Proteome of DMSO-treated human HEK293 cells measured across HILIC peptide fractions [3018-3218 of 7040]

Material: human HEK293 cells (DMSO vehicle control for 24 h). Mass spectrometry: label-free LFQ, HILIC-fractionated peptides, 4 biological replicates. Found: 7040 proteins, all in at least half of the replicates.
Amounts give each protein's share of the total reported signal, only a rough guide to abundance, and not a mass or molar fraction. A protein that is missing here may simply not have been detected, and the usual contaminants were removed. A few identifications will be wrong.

3018. NSUN4 5-cytosine rRNA methyltransferase NSUN4; 38 ppm
3019. ADO 2-aminoethanethiol dioxygenase; 38 ppm
3020. RRP7A Ribosomal RNA-processing protein 7 homolog A; 38 ppm
3021. EXOC2 Exocyst complex component 2; 38 ppm
3022. TACC3 Transforming acidic coiled-coil-containing protein 3; 38 ppm
3023. APP Amyloid-beta precursor protein; 38 ppm
3024. WAPL Wings apart-like protein homolog; 38 ppm
3025. KIF22 Kinesin-like protein KIF22; 38 ppm
3026. USP30 Ubiquitin carboxyl-terminal hydrolase 30; 38 ppm
3027. PIH1D1 PIH1 domain-containing protein 1; 38 ppm
3028. CHAMP1 Chromosome alignment-maintaining phosphoprotein 1; 38 ppm
3029. TRIM27 Zinc finger protein RFP; 38 ppm, detected in 3 of 4
3030. KLC1 Kinesin light chain 1; 38 ppm
3031. ANKHD1 Ankyrin repeat and KH domain-containing protein 1; 38 ppm
3032. METTL3 N(6)-adenosine-methyltransferase catalytic subunit METTL3; 38 ppm
3033. MGME1 Mitochondrial genome maintenance exonuclease 1; 38 ppm
3034. WDR33 pre-mRNA 3' end processing protein WDR33; 38 ppm
3035. TOMM6 Mitochondrial import receptor subunit TOM6 homolog; 38 ppm, detected in 2 of 4
3036. ZBTB10 Zinc finger and BTB domain-containing protein 10; 38 ppm
3037. POLR3D DNA-directed RNA polymerase III subunit RPC4; 38 ppm
3038. TM9SF4 Transmembrane 9 superfamily member 4; 38 ppm
3039. ALDH4A1 Delta-1-pyrroline-5-carboxylate dehydrogenase, mitochondrial; 38 ppm
3040. GNA11 Guanine nucleotide-binding protein subunit alpha-11; 38 ppm
3041. CHMP5 Charged multivesicular body protein 5; 38 ppm
3042. GABPA GA-binding protein alpha chain; 38 ppm
3043. ALG5 Dolichyl-phosphate beta-glucosyltransferase; 38 ppm
3044. TSSC4 U5 small nuclear ribonucleoprotein TSSC4; 38 ppm
3045. RBMXL1 RNA binding motif protein, X-linked-like-1; 38 ppm
3046. RAD18 E3 ubiquitin-protein ligase RAD18; 38 ppm
3047. NOP9 Nucleolar protein 9; 38 ppm
3048. NDUFS5 NADH dehydrogenase [ubiquinone] iron-sulfur protein 5; 38 ppm
3049. KCTD10 BTB/POZ domain-containing adapter for CUL3-mediated RhoA degradation protein 3; 38 ppm
3050. SMPD4 Sphingomyelin phosphodiesterase 4; 38 ppm
3051. PUM1 Pumilio homolog 1; 37 ppm
3052. SPAG5 Sperm-associated antigen 5; 37 ppm
3053. PRPF38B Pre-mRNA-splicing factor 38B; 37 ppm
3054. FAM118B Protein FAM118B; 37 ppm
3055. PLEKHA5 Pleckstrin homology domain-containing family A member 5; 37 ppm
3056. BABAM2 BRISC and BRCA1-A complex member 2; 37 ppm
3057. WDR75 WD repeat-containing protein 75; 37 ppm
3058. PCM1 Pericentriolar material 1 protein; 37 ppm
3059. NDC1 Nucleoporin NDC1; 37 ppm
3060. ATG5 Autophagy protein 5; 37 ppm
3061. HIRA Protein HIRA; 37 ppm
3062. OSBPL11 Oxysterol-binding protein-related protein 11; 37 ppm
3063. BAIAP2L1 BAR/IMD domain-containing adapter protein 2-like 1; 37 ppm
3064. RAI14 Ankycorbin; 37 ppm
3065. MAP7 Ensconsin; 37 ppm
3066. PSME4 Proteasome activator complex subunit 4; 37 ppm
3067. PKP2 Plakophilin-2; 37 ppm
3068. MON2 Protein MON2 homolog; 37 ppm
3069. ADNP Activity-dependent neuroprotector homeobox protein; 37 ppm
3070. PRKAA1 5'-AMP-activated protein kinase catalytic subunit alpha-1; 37 ppm
3071. NCAPD3 Condensin-2 complex subunit D3; 37 ppm
3072. ABCB1 ATP-dependent translocase ABCB1; 37 ppm
3073. CPT2 Carnitine O-palmitoyltransferase 2, mitochondrial; 37 ppm
3074. PIP4K2B Phosphatidylinositol 5-phosphate 4-kinase type-2 beta; 37 ppm
3075. RPTOR Regulatory-associated protein of mTOR; 37 ppm
3076. UBXN4 UBX domain-containing protein 4; 37 ppm
3077. B3GAT3 Galactosylgalactosylxylosylprotein 3-beta-glucuronosyltransferase 3; 37 ppm, detected in 3 of 4
3078. MYO18A Unconventional myosin-XVIIIa; 37 ppm
3079. UCHL3 Ubiquitin carboxyl-terminal hydrolase isozyme L3; 37 ppm
3080. HECTD3 E3 ubiquitin-protein ligase HECTD3; 37 ppm
3081. SLC30A1 Proton-coupled zinc antiporter SLC30A1; 37 ppm
3082. RDH10 Retinol dehydrogenase 10; 37 ppm
3083. PSME3IP1 PSME3-interacting protein; 37 ppm
3084. VPS51 Vacuolar protein sorting-associated protein 51 homolog; 37 ppm
3085. KNTC1 Kinetochore-associated protein 1; 37 ppm
3086. CNPY3 Protein canopy homolog 3; 37 ppm
3087. ZNF593 Zinc finger protein 593; 37 ppm
3088. TMED3 Transmembrane emp24 domain-containing protein 3; 37 ppm, detected in 3 of 4
3089. NRBF2 Nuclear receptor-binding factor 2; 37 ppm
3090. PML Protein PML; 37 ppm
3091. PVR Poliovirus receptor; 37 ppm
3092. PTGES2 Prostaglandin E synthase 2; 37 ppm
3093. PTTG1IP Pituitary tumor-transforming gene 1 protein-interacting protein; 36 ppm, detected in 2 of 4
3094. SCYL2 SCY1-like protein 2; 36 ppm
3095. MSI2 RNA-binding protein Musashi homolog 2; 36 ppm
3096. IQGAP2 Ras GTPase-activating-like protein IQGAP2; 36 ppm
3097. SETD3 Actin-histidine N-methyltransferase; 36 ppm
3098. PMM2 Phosphomannomutase 2; 36 ppm
3099. SNAPIN SNARE-associated protein Snapin; 36 ppm
3100. RPS6KA1 Ribosomal protein S6 kinase alpha-1; 36 ppm
3101. CCDC22 Coiled-coil domain-containing protein 22; 36 ppm
3102. CNOT11 CCR4-NOT transcription complex subunit 11; 36 ppm
3103. MPG DNA-3-methyladenine glycosylase; 36 ppm
3104. DHPS Deoxyhypusine synthase; 36 ppm
3105. THAP12 52 kDa repressor of the inhibitor of the protein kinase; 36 ppm
3106. MRPL57 Large ribosomal subunit protein mL63; 36 ppm, detected in 2 of 4
3107. TRAPPC8 Trafficking protein particle complex subunit 8; 36 ppm
3108. DHX37 Probable ATP-dependent RNA helicase DHX37; 36 ppm
3109. C2CD5 C2 domain-containing protein 5; 36 ppm
3110. RBFOX2 RNA binding protein fox-1 homolog 2; 36 ppm
3111. STK38L Serine/threonine-protein kinase 38-like; 36 ppm
3112. VTI1A Vesicle transport through interaction with t-SNAREs homolog 1A; 36 ppm
3113. CD81 CD81 antigen; 36 ppm
3114. SELENOS Selenoprotein S; 36 ppm
3115. HPF1 Histone PARylation factor 1; 36 ppm
3116. RRAGA Ras-related GTP-binding protein A; 36 ppm
3117. POM121 Nuclear envelope pore membrane protein POM 121; 36 ppm
3118. PALM Paralemmin-1; 36 ppm
3119. TIMMDC1 Complex I assembly factor TIMMDC1, mitochondrial; 36 ppm
3120. GSK3A Glycogen synthase kinase-3 alpha; 36 ppm
3121. SPAST Spastin; 36 ppm
3122. ATG7 Ubiquitin-like modifier-activating enzyme ATG7; 36 ppm
3123. TOM1L1 TOM1-like protein 1; 36 ppm
3124. BCR Breakpoint cluster region protein; 36 ppm
3125. HPS5 BLOC-2 complex member HPS5; 36 ppm
3126. PBRM1 Protein polybromo-1; 36 ppm
3127. SNRNP27 U4/U6.U5 small nuclear ribonucleoprotein 27 kDa protein; 36 ppm
3128. NCOA5 Nuclear receptor coactivator 5; 36 ppm
3129. MAVS Mitochondrial antiviral-signaling protein; 36 ppm
3130. NT5DC2 5'-nucleotidase domain-containing protein 2; 36 ppm
3131. CBL E3 ubiquitin-protein ligase CBL; 36 ppm
3132. YIPF3 Protein YIPF3; 36 ppm, detected in 3 of 4
3133. NEMF Ribosome quality control complex subunit NEMF; 36 ppm
3134. TPMT Thiopurine S-methyltransferase; 36 ppm
3135. WDHD1 WD repeat and HMG-box DNA-binding protein 1; 36 ppm
3136. GAS2L3 GAS2-like protein 3; 36 ppm
3137. MSI1 RNA-binding protein Musashi homolog 1; 36 ppm
3138. PDK3 [Pyruvate dehydrogenase (acetyl-transferring)] kinase isozyme 3, mitochondrial; 36 ppm
3139. GBE1 1,4-alpha-glucan-branching enzyme; 36 ppm
3140. MED15 Mediator of RNA polymerase II transcription subunit 15; 36 ppm
3141. BLVRB Flavin reductase (NADPH); 36 ppm
3142. ZFP91 E3 ubiquitin-protein ligase ZFP91; 36 ppm
3143. MLF2 Myeloid leukemia factor 2; 36 ppm
3144. SEC24A Protein transport protein Sec24A; 36 ppm
3145. SUN1 SUN domain-containing protein 1; 36 ppm
3146. MTR Methionine synthase; 35 ppm
3147. CLEC16A Protein CLEC16A; 35 ppm
3148. MLLT3 Protein AF-9; 35 ppm
3149. DEGS1 Sphingolipid delta(4)-desaturase DES1; 35 ppm
3150. GLB1 Beta-galactosidase; 35 ppm
3151. ATP6AP1 V-type proton ATPase subunit S1; 35 ppm
3152. LRRC8D Volume-regulated anion channel subunit LRRC8D; 35 ppm
3153. HK2 Hexokinase-2; 35 ppm
3154. TOE1 Target of EGR1 protein 1; 35 ppm
3155. APIP Methylthioribulose-1-phosphate dehydratase; 35 ppm
3156. RRP36 Ribosomal RNA processing protein 36 homolog; 35 ppm
3157. CIT Citron Rho-interacting kinase; 35 ppm
3158. PTK7 Inactive tyrosine-protein kinase 7; 35 ppm
3159. RILPL1 RILP-like protein 1; 35 ppm
3160. ZNF460 Zinc finger protein 460; 35 ppm
3161. HAX1 HCLS1-associated protein X-1; 35 ppm
3162. RAB32 Ras-related protein Rab-32; 35 ppm
3163. C1orf174 UPF0688 protein C1orf174; 35 ppm
3164. NOM1 Nucleolar MIF4G domain-containing protein 1; 35 ppm
3165. AK6 Adenylate kinase isoenzyme 6; 35 ppm
3166. OXCT1 Succinyl-CoA:3-ketoacid coenzyme A transferase 1, mitochondrial; 35 ppm
3167. ACTR10 Actin-related protein 10; 35 ppm
3168. EMC4 ER membrane protein complex subunit 4; 35 ppm
3169. ABL2 Tyrosine-protein kinase ABL2; 35 ppm
3170. HEXIM1 Protein HEXIM1; 35 ppm
3171. TMX3 Protein disulfide-isomerase TMX3; 35 ppm
3172. DSG2 Desmoglein-2; 35 ppm
3173. COX20 Cytochrome c oxidase assembly protein COX20, mitochondrial; 35 ppm
3174. TSTD1 Thiosulfate:glutathione sulfurtransferase; 35 ppm, detected in 3 of 4
3175. OGFR Opioid growth factor receptor; 35 ppm
3176. INTS3 Integrator complex subunit 3; 35 ppm
3177. PDZD8 PDZ domain-containing protein 8; 35 ppm
3178. MCU Calcium uniporter protein, mitochondrial; 35 ppm
3179. KATNB1 Katanin p80 WD40 repeat-containing subunit B1; 35 ppm
3180. WDR55 WD repeat-containing protein 55; 35 ppm
3181. DIAPH2 Protein diaphanous homolog 2; 35 ppm
3182. IBA57 Iron-sulfur cluster assembly factor IBA57, mitochondrial; 35 ppm
3183. GATD1 Glutamine amidotransferase-like class 1 domain-containing protein 1; 35 ppm
3184. TMEM205 Transmembrane protein 205; 35 ppm
3185. PRKAB1 5'-AMP-activated protein kinase subunit beta-1; 35 ppm
3186. POGZ Pogo transposable element with ZNF domain; 35 ppm
3187. RTCA RNA 3'-terminal phosphate cyclase; 35 ppm
3188. AHCTF1 Protein ELYS; 35 ppm
3189. PLCB3 1-phosphatidylinositol 4,5-bisphosphate phosphodiesterase beta-3; 35 ppm
3190. KIF21A Kinesin-like protein KIF21A; 35 ppm
3191. HIKESHI Protein Hikeshi; 35 ppm
3192. RBM12B RNA-binding protein 12B; 35 ppm
3193. RNASEH2B Ribonuclease H2 subunit B; 35 ppm
3194. RUFY1 RUN and FYVE domain-containing protein 1; 35 ppm
3195. DIDO1 Death-inducer obliterator 1; 35 ppm
3196. GID8 Glucose-induced degradation protein 8 homolog; 35 ppm
3197. TNKS1BP1 182 kDa tankyrase-1-binding protein; 35 ppm
3198. SAP30BP SAP30-binding protein; 34 ppm
3199. METTL16 RNA N(6)-adenosine-methyltransferase METTL16; 34 ppm
3200. LGALS1 Galectin-1; 34 ppm
3201. DDB2 DNA damage-binding protein 2; 34 ppm
3202. NELFB Negative elongation factor B; 34 ppm
3203. SRP19 Signal recognition particle 19 kDa protein; 34 ppm
3204. POLD3 DNA polymerase delta subunit 3; 34 ppm
3205. TBC1D10B TBC1 domain family member 10B; 34 ppm
3206. YRDC Threonylcarbamoyl-AMP synthase; 34 ppm
3207. MNAT1 CDK-activating kinase assembly factor MAT1; 34 ppm
3208. QRSL1 Glutamyl-tRNA(Gln) amidotransferase subunit A, mitochondrial; 34 ppm
3209. OTUD4 OTU domain-containing protein 4; 34 ppm
3210. SCFD2 Sec1 family domain-containing protein 2; 34 ppm
3211. KIF13A Kinesin-like protein KIF13A; 34 ppm, detected in 3 of 4
3212. USP36 Ubiquitin carboxyl-terminal hydrolase 36; 34 ppm
3213. UBXN6 UBX domain-containing protein 6; 34 ppm
3214. RTN1 Reticulon-1; 34 ppm
3215. MLH1 DNA mismatch repair protein Mlh1; 34 ppm
3216. MAGT1 Dolichyl-diphosphooligosaccharide--protein glycosyltransferase subunit MAGT1; 34 ppm
3217. ATF7IP Activating transcription factor 7-interacting protein 1; 34 ppm
3218. TBL1XR1 F-box-like/WD repeat-containing protein TBL1XR1; 34 ppm